Title: PP_3547 – Oxidoreductase, short chain dehydrogenase/reductase family in Pseudomonas putida [Q88H18]

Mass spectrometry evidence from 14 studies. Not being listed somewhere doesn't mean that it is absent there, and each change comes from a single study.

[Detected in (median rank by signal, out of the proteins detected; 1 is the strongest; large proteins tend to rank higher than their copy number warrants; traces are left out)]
- cultured cells; #980 of 2000 (14 studies, middle half 860 to 1100)

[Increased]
- gacA deletion vs parent strain — engineered Pseudomonas putida KT2440 strain 2162 cells — 2.3x (n=4)
- CRISPRi PP_0368+PP_0528+PP_0812 vs control strain — Pseudomonas putida KT2440 CRISPRi strains engineered for isoprenol production — 2.3x (n=3)
- CRISPRi PP_0368+PP_0751+PP_0812+PP_0815 vs control strain — Pseudomonas putida KT2440 CRISPRi strains engineered for isoprenol production — 1.8x (n=3)
- CRISPRi PP_0751+PP_4191 vs control strain — Pseudomonas putida KT2440 CRISPRi strains engineered for isoprenol production — 1.6x (n=3)
- CRISPRi PP_0812+PP_0813 vs control strain — Pseudomonas putida KT2440 CRISPRi strains engineered for isoprenol production — 1.5x (n=3); this study has 2 more such comparisons

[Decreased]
- isoprenol vs no isoprenol — Pseudomonas putida KT2440 strain HGL0638 cultured in M9 glucose medium — 3.7x (n=3)
- 50 uM PQQ vs DMSO, start-phase culture — Pseudomonas putida KT2440 cells — 1.8x (n=4)